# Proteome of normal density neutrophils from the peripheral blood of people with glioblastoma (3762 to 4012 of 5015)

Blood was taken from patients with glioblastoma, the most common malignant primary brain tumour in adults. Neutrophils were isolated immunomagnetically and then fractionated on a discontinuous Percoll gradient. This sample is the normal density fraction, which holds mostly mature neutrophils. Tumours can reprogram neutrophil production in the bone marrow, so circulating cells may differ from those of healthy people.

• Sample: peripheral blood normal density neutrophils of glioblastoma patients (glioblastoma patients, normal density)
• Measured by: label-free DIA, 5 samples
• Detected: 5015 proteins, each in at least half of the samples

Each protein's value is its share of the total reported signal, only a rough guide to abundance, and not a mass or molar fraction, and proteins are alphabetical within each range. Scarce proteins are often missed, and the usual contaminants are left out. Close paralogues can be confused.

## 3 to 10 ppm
gene_name	protein
ABHD11	sn-1-specific diacylglycerol lipase ABHD11
ACADSB	Short/branched chain specific acyl-CoA dehydrogenase, mitochondrial
ACSF3	Malonate--CoA ligase ACSF3, mitochondrial
ADAM17	Disintegrin and metalloproteinase domain-containing protein 17
AFG2A	ATPase family gene 2 protein homolog A
AKAP10	A-kinase anchor protein 10, mitochondrial
ALG3	Dol-P-Man:Man(5)GlcNAc(2)-PP-Dol alpha-1,3-mannosyltransferase
AMBP	Protein AMBP
AP1S1	AP-1 complex subunit sigma-1A
AP5M1	AP-5 complex subunit mu-1
APOH	Beta-2-glycoprotein 1
ARHGEF19	Rho guanine nucleotide exchange factor 19
ARID2	AT-rich interactive domain-containing protein 2
ATG12	Ubiquitin-like protein ATG12
ATG2A	Autophagy-related protein 2 homolog A
ATP2C1	Calcium-transporting ATPase type 2C member 1
ATP5MJ	ATP synthase F(0) complex subunit j, mitochondrial
AUP1	Lipid droplet-regulating VLDL assembly factor AUP1
BCL2L13	Bcl-2-like protein 13
BIRC3	Baculoviral IAP repeat-containing protein 3
BLOC1S6	Biogenesis of lysosome-related organelles complex 1 subunit 6
BLTP2	Bridge-like lipid transfer protein family member 2
BNIP1	Vesicle transport protein SEC20
BTF3	Transcription factor BTF3
BTN2A1	Butyrophilin subfamily 2 member A1
C17orf75	Protein Njmu-R1
C1GALT1	Glycoprotein-N-acetylgalactosamine 3-beta-galactosyltransferase 1
C1GALT1C1	C1GALT1-specific chaperone 1
C1orf162	Transmembrane protein C1orf162
C3AR1	C3a anaphylatoxin chemotactic receptor
C5AR2	C5a anaphylatoxin chemotactic receptor 2
CA1	Carbonic anhydrase 1
CARD16	Caspase recruitment domain-containing protein 16
CCDC71L	Coiled-coil domain-containing protein 71L
CCNK	Cyclin-K
CES1P1	Putative inactive carboxylesterase 4
CHM	Rab proteins geranylgeranyltransferase component A 1
CHMP4A	Charged multivesicular body protein 4a
CHMP7	Charged multivesicular body protein 7
CIRBP	Cold-inducible RNA-binding protein
CLP1	Polyribonucleotide 5'-hydroxyl-kinase Clp1
CMIP	C-Maf-inducing protein
CNOT7	CCR4-NOT transcription complex subunit 7
COG2	Conserved oligomeric Golgi complex subunit 2
COG6	Conserved oligomeric Golgi complex subunit 6
COMMD10	COMM domain-containing protein 10
COPS7A	COP9 signalosome complex subunit 7a
CPD	Carboxypeptidase D
CPSF4	Cleavage and polyadenylation specificity factor subunit 4
CRADD	Death domain-containing protein CRADD
CRAT	Carnitine O-acetyltransferase
CRELD2	Protein disulfide isomerase CRELD2
CRYGD	Gamma-crystallin D
CUTA	Protein CutA
DHTKD1	2-oxoadipate dehydrogenase complex component E1
DIS3L2	DIS3-like exonuclease 2
DNAJA4	DnaJ homolog subfamily A member 4
DNAJB12	DnaJ homolog subfamily B member 12
DNAJC2	DnaJ homolog subfamily C member 2
DPAGT1	UDP-N-acetylglucosamine--dolichyl-phosphate N-acetylglucosaminephosphotransferase
DPEP2	Dipeptidase 2
DTD1	D-aminoacyl-tRNA deacylase 1
DUT	Deoxyuridine 5'-triphosphate nucleotidohydrolase, mitochondrial
DYM	Dymeclin
EEPD1	Endonuclease/exonuclease/phosphatase family domain-containing protein 1
EMC6	ER membrane protein complex subunit 6
EMP3	Epithelial membrane protein 3
EP400	E1A-binding protein p400
EPDR1	Mammalian ependymin-related protein 1
ERGIC2	Endoplasmic reticulum-Golgi intermediate compartment protein 2
EVL	Ena/VASP-like protein
EXOSC7	Exosome complex component RRP42
FAM98A	Protein FAM98A
FAS	Tumor necrosis factor receptor superfamily member 6
FCHO2	F-BAR domain only protein 2
FOXRED1	FAD-dependent oxidoreductase domain-containing protein 1
FRMD8P1	Putative FERM domain-containing protein FRMD8P1
FTO	Alpha-ketoglutarate-dependent dioxygenase FTO
FUBP3	Far upstream element-binding protein 3
FXR2	RNA-binding protein FXR2
GATAD2A	Transcriptional repressor p66-alpha
GATAD2B	Transcriptional repressor p66-beta
GFOD2	Glucose-fructose oxidoreductase domain-containing protein 2
GIGYF2	GRB10-interacting GYF protein 2
GIT1	ARF GTPase-activating protein GIT1
GOLPH3	Golgi phosphoprotein 3
GOLT1B	Vesicle transport protein GOT1B
GPKOW	G-patch domain and KOW motifs-containing protein
GPR89A/GPR89B	Golgi pH regulator A
GPSM3	G-protein-signaling modulator 3
GSTM3	Glutathione S-transferase Mu 3
GTF2F1	General transcription factor IIF subunit 1
HMGN5	High mobility group nucleosome-binding domain-containing protein 5
HSH2D	Hematopoietic SH2 domain-containing protein
HSPA6	Heat shock 70 kDa protein 6
HYI	Putative hydroxypyruvate isomerase
HYPK	Huntingtin-interacting protein K
IDH3B	Isocitrate dehydrogenase [NAD] subunit beta, mitochondrial
IL18RAP	Interleukin-18 receptor accessory protein
IL2RG	Cytokine receptor common subunit gamma
INO80	Chromatin-remodeling ATPase INO80
INTS12	Integrator complex subunit 12
INTS5	Integrator complex subunit 5
IRF2BPL	Probable E3 ubiquitin-protein ligase IRF2BPL
IRF5	Interferon regulatory factor 5
ISG15	Ubiquitin-like protein ISG15
ISY1	Pre-mRNA-splicing factor ISY1 homolog
ITFG1	T-cell immunomodulatory protein
ITPA	Inosine triphosphate pyrophosphatase
ITPR1	Inositol 1,4,5-trisphosphate-gated calcium channel ITPR1
KBTBD6	Kelch repeat and BTB domain-containing protein 6
KBTBD7	Kelch repeat and BTB domain-containing protein 7
KDM1B	Lysine-specific histone demethylase 2
KHNYN	Protein KHNYN
KIAA1755	Uncharacterized protein KIAA1755
KLHL36	Kelch-like protein 36
KNG1	Kininogen-1
LIG4	DNA ligase 4
LILRB3	Leukocyte immunoglobulin-like receptor subfamily B member 3
LIMD2	LIM domain-containing protein 2
LMF2	Lipase maturation factor 2
LONP2	Lon protease homolog 2, peroxisomal
LRP10	Low-density lipoprotein receptor-related protein 10
LSM12	Protein LSM12
LTN1	E3 ubiquitin-protein ligase listerin
MAEA	E3 ubiquitin-protein transferase MAEA
MALT1	Mucosa-associated lymphoid tissue lymphoma translocation protein 1
MAOA	Amine oxidase [flavin-containing] A
MAP1LC3B2/MAP1LC3B	Microtubule-associated protein 1 light chain 3 beta 2
MAP2K7	Dual specificity mitogen-activated protein kinase kinase 7
MAP3K8	Mitogen-activated protein kinase kinase kinase 8
MAP4K1	Mitogen-activated protein kinase kinase kinase kinase 1
MDC1	Mediator of DNA damage checkpoint protein 1
MED17	Mediator of RNA polymerase II transcription subunit 17
MEN1	Menin
METTL14	N(6)-adenosine-methyltransferase non-catalytic subunit METTL14
MKNK1	MAP kinase-interacting serine/threonine-protein kinase 1
MRGBP	MRG/MORF4L-binding protein
MRPL39	Large ribosomal subunit protein mL39
MVB12B	Multivesicular body subunit 12B
NBR1	Next to BRCA1 gene 1 protein
NDUFA12	NADH dehydrogenase [ubiquinone] 1 alpha subcomplex subunit 12
NKIRAS2	NF-kappa-B inhibitor-interacting Ras-like protein 2
NME3	Nucleoside diphosphate kinase 3
NOP10	H/ACA ribonucleoprotein complex subunit 3
NSUN5	28S rRNA (cytosine-C(5))-methyltransferase
NUDT1	Oxidized purine nucleoside triphosphate hydrolase
OARD1	ADP-ribose glycohydrolase OARD1
OAT	Ornithine aminotransferase, mitochondrial
ORC3	Origin recognition complex subunit 3
ORMDL3	ORM1-like protein 3
OS9	Protein OS-9
OSTM1	Osteopetrosis-associated transmembrane protein 1
OTUD6B	Deubiquitinase OTUD6B
PCID2	PCI domain-containing protein 2
PHACTR2	Phosphatase and actin regulator 2
PIAS1	E3 SUMO-protein ligase PIAS1
PICK1	PRKCA-binding protein
PLCL1	Inactive phospholipase C-like protein 1
PM20D2	Xaa-Arg dipeptidase
POLDIP3	Polymerase delta-interacting protein 3
POLR2H	DNA-directed RNA polymerases I, II, and III subunit RPABC3
PPOX	Protoporphyrinogen oxidase
PPP1CC	Serine/threonine-protein phosphatase PP1-gamma catalytic subunit
PPP1R12B	Protein phosphatase 1 regulatory subunit 12B
PQBP1	Polyglutamine-binding protein 1
PRUNE1	Exopolyphosphatase PRUNE1
PSMG2	Proteasome assembly chaperone 2
PTGES2	Prostaglandin E synthase 2
QPCTL	Glutaminyl-peptide cyclotransferase-like protein
QRICH1	Transcriptional regulator QRICH1
RABEPK	Rab9 effector protein with kelch motifs
RANBP10	Ran-binding protein 10
RASSF3	Ras association domain-containing protein 3
RCHY1	RING finger and CHY zinc finger domain-containing protein 1
RICTOR	Rapamycin-insensitive companion of mTOR
RIOK3	Serine/threonine-protein kinase RIO3
RIT1	GTP-binding protein Rit1
RNF114	E3 ubiquitin-protein ligase RNF114
RNF141	RING finger protein 141
RNF7	RING-box protein 2
RPRD1A	Regulation of nuclear pre-mRNA domain-containing protein 1A
RPTOR	Regulatory-associated protein of mTOR
RTF2	Replication termination factor 2
SCFD2	Sec1 family domain-containing protein 2
SERINC3	Serine incorporator 3
SF3B4	Splicing factor 3B subunit 4
SFXN2	Sideroflexin-2
SFXN5	Sideroflexin-5
SGK3	Serine/threonine-protein kinase Sgk3
SH3BP5L	SH3 domain-binding protein 5-like
SIGIRR	Single Ig IL-1-related receptor
SIK3	Serine/threonine-protein kinase SIK3
SIKE1	Suppressor of IKBKE 1
SIRT6	NAD-dependent protein deacylase sirtuin-6
SLC25A35	Solute carrier family 25 member 35
SLC31A1	High affinity copper uptake protein 1
SLC4A1AP	Kanadaptin
SMG8	Nonsense-mediated mRNA decay factor SMG8
SNX13	Sorting nexin-13
SP1	Transcription factor Sp1
SPNS3	Protein spinster homolog 3
SPRYD3	SPRY domain-containing protein 3
SREK1	Splicing regulatory glutamine/lysine-rich protein 1
SSH1	Protein phosphatase Slingshot homolog 1
SSU72	RNA polymerase II subunit A C-terminal domain phosphatase SSU72
STRADA	STE20-related kinase adapter protein alpha
SUGP1	SURP and G-patch domain-containing protein 1
SULF2	Extracellular sulfatase Sulf-2
SUZ12	Polycomb protein SUZ12
TAF6	Transcription initiation factor TFIID subunit 6
TBC1D10A	TBC1 domain family member 10A
TBC1D8	TBC1 domain family member 8
TESC	Calcineurin B homologous protein 3
TEX2	Testis-expressed protein 2
TFEB	Transcription factor EB
THOC3	THO complex subunit 3
TIGAR	Fructose-2,6-bisphosphatase TIGAR
TMEM38A	Trimeric intracellular cation channel type A
TPRKB	EKC/KEOPS complex subunit TPRKB
TRAF3	TNF receptor-associated factor 3
TRAM1	Translocating chain-associated membrane protein 1
TRIR	Telomerase RNA component interacting RNase
TRMT10C	tRNA methyltransferase 10 homolog C
TSPAN2	Tetraspanin-2
TSPAN3	Tetraspanin-3
UBAP1	Ubiquitin-associated protein 1
UBE2A	Ubiquitin-conjugating enzyme E2 A
UBE2G1	Ubiquitin-conjugating enzyme E2 G1
UBE2G2	Ubiquitin-conjugating enzyme E2 G2
UBP1	Upstream-binding protein 1
UBQLN2	Ubiquilin-2
UBR5	E3 ubiquitin-protein ligase UBR5
UBXN7	UBX domain-containing protein 7
UPF3B	Regulator of nonsense transcripts 3B
USP32	Ubiquitin carboxyl-terminal hydrolase 32
VPS37C	Vacuolar protein sorting-associated protein 37C
VPS50	Syndetin
WDFY2	WD repeat and FYVE domain-containing protein 2
WDR41	WD repeat-containing protein 41
WDR45	WD repeat domain phosphoinositide-interacting protein 4
WDR47	WD repeat-containing protein 47
WLS	Protein wntless homolog
ZC3H18	Zinc finger CCCH domain-containing protein 18
ZER1	Protein zer-1 homolog
ZFAND1	AN1-type zinc finger protein 1
ZFTRAF1	Zinc finger TRAF-type-containing protein 1
ZNF143	Zinc finger protein 143
ZNF326	DBIRD complex subunit ZNF326
ZNF516	Zinc finger protein 516
ZWILCH	Protein zwilch homolog